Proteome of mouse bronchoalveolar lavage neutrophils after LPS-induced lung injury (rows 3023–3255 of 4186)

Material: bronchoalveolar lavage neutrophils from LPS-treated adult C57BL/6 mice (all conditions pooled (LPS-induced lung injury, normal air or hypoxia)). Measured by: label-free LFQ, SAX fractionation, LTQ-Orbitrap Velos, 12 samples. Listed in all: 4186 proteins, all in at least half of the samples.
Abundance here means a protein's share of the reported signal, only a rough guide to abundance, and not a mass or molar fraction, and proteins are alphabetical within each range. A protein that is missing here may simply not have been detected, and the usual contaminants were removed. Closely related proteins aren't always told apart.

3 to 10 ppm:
• ATP-binding cassette sub-family A member 7 (Abca7)
• Multidrug resistance-associated protein 1 (Abcc1)
• 1-acylglycerol-3-phosphate O-acyltransferase ABHD5 (Abhd5)
• Ankyrin repeat and BTB/POZ domain-containing protein 2 (Abtb2)
• Peroxisomal acyl-coenzyme A oxidase 1 (Acox1)
• Actin-related protein 5 (Actr5)
• Double-stranded RNA-specific adenosine deaminase (Adar)
• N(4)-(beta-N-acetylglucosaminyl)-L-asparaginase (Aga)
• Arf-GAP with GTPase, ANK repeat and PH domain-containing protein 2 (Agap2)
• Acylglycerol kinase, mitochondrial (Agk)
• A-kinase anchor protein 10, mitochondrial (Akap10)
• Anaphase-promoting complex subunit 1 (Anapc1)
• AP-4 complex subunit epsilon-1 (Ap4e1)
• ADP-ribosylation factor GTPase-activating protein 1 (Arfgap1)
• ADP-ribosylation factor-related protein 1 (Arfrp1)
• Rho GTPase-activating protein 18 (Arhgap18)
• ADP-ribosylation factor-like protein 2 (Arl2)
• Armadillo repeat-containing protein 10 (Armc10)
• Arylsulfatase G (Arsg)
• Outer mitochondrial transmembrane helix translocase (Atad1)
• Late secretory pathway protein AVL9 homolog (Avl9)
• Beta-1,4-galactosyltransferase 1 (B4galt1)
• Bcl-2-like protein 13 (Bcl2l13)
• Beclin-1 (Becn1)
• BET1 homolog (Bet1)
• Biogenesis of lysosome-related organelles complex 1 subunit 1 (Bloc1s1)
• Vesicle transport protein SEC20 (Bnip1)
• BCL2/adenovirus E1B 19 kDa protein-interacting protein 2 (Bnip2)
• Golgi-resident adenosine 3',5'-bisphosphate 3'-phosphatase (Bpnt2)
• Ribosome biogenesis protein BRX1 homolog (Brix1)
• B-TFIID TATA-box binding protein associated factor 1 (Btaf1)
• Splicing factor Cactin (Cactin)
• Calcium/calmodulin-dependent protein kinase type 1D (Camk1d)
• Catalase (Cat)
• Coiled-coil domain-containing protein 9 (Ccdc9)
• Cell division cycle protein 16 homolog (Cdc16)
• Centromere protein U (Cenpu)
• Centrosomal protein of 135 kDa (Cep135)
• Choline/ethanolaminephosphotransferase 1 (Cept1)
• Carboxylesterase 1D (Ces1d)
• Cytosolic iron-sulfur assembly component 3 (Ciao3)
• Anamorsin (Ciapin1)
• Chloride intracellular channel protein 5 (Clic5)
• Bis(monoacylglycero)phosphate synthase CLN5 (Cln5)
• Lipid scramblase CLPTM1L (Clptm1l)
• Metal transporter CNNM4 (Cnnm4)
• CCR4-NOT transcription complex subunit 10 (Cnot10)
• CCR4-NOT transcription complex subunit 3 (Cnot3)
• Protein canopy homolog 3 (Cnpy3)
• Conserved oligomeric Golgi complex subunit 6 (Cog6)
• COMM domain-containing protein 10 (Commd10)
• COMM domain-containing protein 4 (Commd4)
• Complement component receptor 1-like protein (Cr1l)
• Adapter molecule crk (Crk)
• Cystatin-C (Cst3)
• CTD small phosphatase-like protein 2 (Ctdspl2)
• Protein CASP (Cux1)
• CXXC-type zinc finger protein 1 (Cxxc1)
• Lariat debranching enzyme (Dbr1)
• Derlin-1 (Derl1)
• Dehydrogenase/reductase SDR family member 4 (Dhrs4)
• Death-inducer obliterator 1 (Dido1)
• DnaJ homolog subfamily B member 1 (Dnajb1)
• DnaJ homolog subfamily C member 10 (Dnajc10)
• Docking protein 2 (Dok2)
• Dolichol-phosphate mannosyltransferase subunit 3 (Dpm3)
• Cytoplasmic dynein 1 light intermediate chain 2 (Dync1li2)
• Dual specificity tyrosine-phosphorylation-regulated kinase 1A (Dyrk1a)
• Enoyl-CoA delta isomerase 2 (Eci2)
• Enhancer of mRNA-decapping protein 3 (Edc3)
• Translation initiation factor eIF2B subunit alpha (Eif2b1)
• Eukaryotic translation initiation factor 2D (Eif2d)
• Ectonucleoside triphosphate diphosphohydrolase 5 (Entpd5)
• Histone acetyltransferase p300 (Ep300)
• Endoplasmic reticulum-Golgi intermediate compartment protein 2 (Ergic2)
• Exosome complex component RRP4 (Exosc2)
• Exosome complex component RRP40 (Exosc3)
• Protein FAM32A (Fam32a)
• Protein FAM50A (Fam50a)
• L-fucose kinase (Fcsk)
• Fibrinogen gamma chain (Fgg)
• FHF complex subunit HOOK-interacting protein 1B (Fhip1b)
• FAD synthase (Flad1)
• Tissue alpha-L-fucosidase (Fuca1)
• RNA-binding protein FXR2 (Fxr2)
• GA-binding protein subunit beta-1 (Gabpb1)
• Lysosomal acid glucosylceramidase (Gba1)
• ADP-ribosylation factor-binding protein GGA3 (Gga3)
• Glutathione hydrolase 5 proenzyme (Ggt5)
• DNA replication complex GINS protein SLD5 (Gins4)
• GMP reductase 1 (Gmpr)
• Bifunctional UDP-N-acetylglucosamine 2-epimerase/N-acetylmannosamine kinase (Gne)
• Guanine nucleotide-binding protein-like 1 (Gnl1)
• Glucosamine 6-phosphate N-acetyltransferase (Gnpnat1)
• General transcription factor IIF subunit 2 (Gtf2f2)
• Hydroxyacyl-coenzyme A dehydrogenase, mitochondrial (Hadh)
• Histone acetyltransferase type B catalytic subunit (Hat1)
• Heme-binding protein 1 (Hebp1)
• E3 ubiquitin-protein ligase HECTD1 (Hectd1)
• Hepatocyte growth factor (Hgf)
• BLOC-2 complex member HPS6 (Hps6)
• 3-keto-steroid reductase/17-beta-hydroxysteroid dehydrogenase 7 (Hsd17b7)
• Heat shock 70 kDa protein 1A (Hspa1a/Hspa1b)
• IgE-binding protein (Iap)
• Interferon activated gene 207 (Ifi207)
• Protein Red (Ik)
• Integrator complex subunit 10 (Ints10)
• Interferon regulatory factor 5 (Irf5)
• Protein IWS1 homolog (Iws1)
• Histone acetyltransferase KAT6A (Kat6a)
• Lysine-specific demethylase 6B (Kdm6b)
• Kelch domain-containing protein 4 (Klhdc4)
• Histone-lysine N-methyltransferase 2B (Kmt2b)
• Importin subunit alpha-5 (Kpna1)
• Krev interaction trapped protein 1 (Krit1)
• Lactase/phlorizin hydrolase (Lct)
• Low density lipoprotein receptor adapter protein 1 (Ldlrap1)
• DNA ligase 3 (Lig3)
• Lysophospholipid acyltransferase LPCAT4 (Lpcat4)
• DISP complex protein LRCH3 (Lrch3)
• Leucine-rich melanocyte differentiation-associated protein (Lrmda)
• Leukocyte-specific transcript 1 protein (Lst1)
• E3 ubiquitin-protein ligase listerin (Ltn1)
• Cell growth-regulating nucleolar protein (Lyar)
• Mitogen-activated protein kinase 9 (Mapk9)
• MAU2 chromatid cohesion factor homolog (Mau2)
• Germinal-center associated nuclear protein (Mcm3ap)
• Mini-chromosome maintenance complex-binding protein (Mcmbp)
• Mediator of RNA polymerase II transcription subunit 23 (Med23)
• Alpha-1,6-mannosyl-glycoprotein 2-beta-N-acetylglucosaminyltransferase (Mgat2)
• Ubiquitin carboxyl-terminal hydrolase MINDY-3 (Mindy3)
• MMS19 nucleotide excision repair protein homolog (Mms19)
• MAGUK p55 subfamily member 7 (Mpp7)
• Methionine-R-sulfoxide reductase B1 (Msrb1)
• Multivesicular body subunit 12B (Mvb12b)
• N-acylneuraminate-9-phosphatase (Nanp)
• Neuroblastoma amplified sequence (Nbas)
• Condensin complex subunit 2 (Ncaph)
• NADH dehydrogenase [ubiquinone] 1 beta subcomplex subunit 5, mitochondrial (Ndufb5)
• E3 ubiquitin-protein ligase NEDD4-like (Nedd4l)
• Negative elongation factor D (Nelfcd)
• Nuclear transcription factor Y subunit alpha (Nfya)
• NHS-like protein 2 (Nhsl2)
• Ninein (Nin)
• Nitric oxide synthase-interacting protein (Nosip)
• Protein OS-9 (Os9)
• Deubiquitinase OTUD6B (Otud6b)
• Phosphoprotein associated with glycosphingolipid-enriched microdomains 1 (Pag1)
• Propionyl-CoA carboxylase alpha chain, mitochondrial (Pcca)
• CDP-diacylglycerol--glycerol-3-phosphate 3-phosphatidyltransferase, mitochondrial (Pgs1)
• PHD finger protein 1 (Phf1)
• Peptidase inhibitor 16 (Pi16)
• Type 2 phosphatidylinositol 4,5-bisphosphate 4-phosphatase (Pip4p2)
• Platelet-activating factor acetylhydrolase (Pla2g7)
• DNA polymerase alpha catalytic subunit (Pola1)
• Phosphopantothenate--cysteine ligase (Ppcs)
• Peptidyl-prolyl cis-trans isomerase G (Ppig)
• Peptidyl-prolyl cis-trans isomerase H (Ppih)
• Protein phosphatase 1H (Ppm1h)
• Serine/threonine-protein phosphatase 2B catalytic subunit beta isoform (Ppp3cb)
• Protein arginine N-methyltransferase 9 (Prmt9)
• Pre-mRNA-processing factor 39 (Prpf39)
• Prostaglandin E synthase 2 (Ptges2)
• Ras-related protein Rab-20 (Rab20)
• Ras-related protein Rab-33B (Rab33b)
• Prenylated Rab acceptor protein 1 (Rabac1)
• Rab5 GDP/GTP exchange factor (Rabgef1)
• Guanine nucleotide exchange factor MSS4 (Rabif)
• DNA repair protein RAD50 (Rad50)
• RalA-binding protein 1 (Ralbp1)
• Ran-binding protein 9 (Ranbp9)
• MHC class II regulatory factor RFX1 (Rfx1)
• Rho-related GTP-binding protein RhoB (Rhob)
• Regulator of MON1-CCZ1 complex (Rmc1)
• E3 ubiquitin-protein ligase RNF14 (Rnf14)
• E3 ubiquitin-protein ligase RNF25 (Rnf25)
• Ribosomal protein S6 kinase alpha-4 (Rps6ka4)
• Histone deacetylase complex subunit SAP130 (Sap130)
• Splicing regulator SDE2 (Sde2)
• Translocation protein SEC62 (Sec62)
• Sideroflexin-3 (Sfxn3)
• Sideroflexin-5 (Sfxn5)
• Serine/threonine-protein kinase Sgk3 (Sgk3)
• Sphingosine-1-phosphate phosphatase 1 (Sgpp1)
• SHC SH2 domain-binding protein 1 (Shcbp1)
• SID1 transmembrane family member 2 (Sidt2)
• Mitochondrial dicarboxylate carrier (Slc25a10)
• Adenosine 3'-phospho 5'-phosphosulfate transporter 1 (Slc35b2)
• Solute carrier family 4 (anion exchanger), member 1, adaptor protein (Slc4a1ap)
• Nonsense-mediated mRNA decay factor SMG9 (Smg9)
• Acid sphingomyelinase-like phosphodiesterase 3b (Smpdl3b)
• Beta-2-syntrophin (Sntb2)
• Sorting nexin-31 (Snx31)
• SPRY domain-containing SOCS box protein 2 (Spsb2)
• RNA polymerase II subunit A C-terminal domain phosphatase SSU72 (Ssu72)
• Steryl-sulfatase (Sts)
• SUN domain-containing protein 1 (Sun1)
• Surfeit locus protein 1 (Surf1)
• Synaptotagmin-like protein 1 (Sytl1)
• Tapasin-related protein (Tapbpl)
• TBC1 domain family member 20 (Tbc1d20)
• TBC1 domain family member 8B (Tbc1d8b)
• Tubulin-specific chaperone C (Tbcc)
• TATA box-binding protein-like 1 (Tbpl1)
• Thromboxane-A synthase (Tbxas1)
• Telomeric repeat-binding factor 2 (Terf2)
• THO complex subunit 3 (Thoc3)
• Thy-1 membrane glycoprotein (Thy1)
• TRAF-interacting protein with FHA domain-containing protein A (Tifa)
• Transmembrane protein 214 (Tmem214)
• TNFAIP3-interacting protein 1 (Tnip1)
• Target of EGR1 protein 1 (Toe1)
• TNF receptor-associated factor 6 (Traf6)
• E3 ubiquitin-protein ligase TRAF7 (Traf7)
• Tripartite motif-containing protein 16 (Trim16)
• E3 ubiquitin-protein ligase TRIM21 (Trim21)
• Alpha-taxilin (Txlna)
• Thioredoxin-interacting protein (Txnip)
• Thioredoxin-like protein 4A (Txnl4a)
• Ubiquitin-like protein 3 (Ubl3)
• E3 UFM1-protein ligase 1 (Ufl1)
• Upstream stimulatory factor 2 (Usf2)
• Vesicle-associated membrane protein 5 (Vamp5)
• Vacuolar protein sorting-associated protein 33A (Vps33a)
• Exportin-5 (Xpo5)
• Exportin-T (Xpot)
• DNA repair protein XRCC1 (Xrcc1)
• 5'-3' exoribonuclease 1 (Xrn1)
• YTH domain-containing family protein 1 (Ythdf1)
• AN1-type zinc finger protein 1 (Zfand1)
• Zinc finger MYND domain-containing protein 11 (Zmynd11)
• Zinc finger protein ZPR1 (Zpr1)
• Protein zyg-11 homolog B (Zyg11b)